HSPA14 – Heat shock 70 kDa protein 14, Sus scrofa

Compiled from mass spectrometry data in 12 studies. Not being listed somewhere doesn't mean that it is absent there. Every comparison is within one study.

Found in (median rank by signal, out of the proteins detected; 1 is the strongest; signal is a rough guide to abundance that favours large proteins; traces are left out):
pancreatic ductal organoids	#2200 of 8300 (1 study)
endometrium	#2200 of 5100 (1 study)
skeletal muscle	#1700 of 3000 (1 study)
pancreas	#2500 of 6500 (2 studies, 2200 to 2900)
peripheral blood mononuclear cells	#1700 of 2800 (1 study)
ileum	#1900 of 3300 (1 study)
liver	#2700 of 5600 (1 study)
anterior pituitary cells	#3100 of 6400 (1 study)
longissimus dorsi muscle	#2800 of 5100 (1 study)
pituitary gland	#3500 of 6400 (1 study)
lung	#3700 of 6100 (1 study)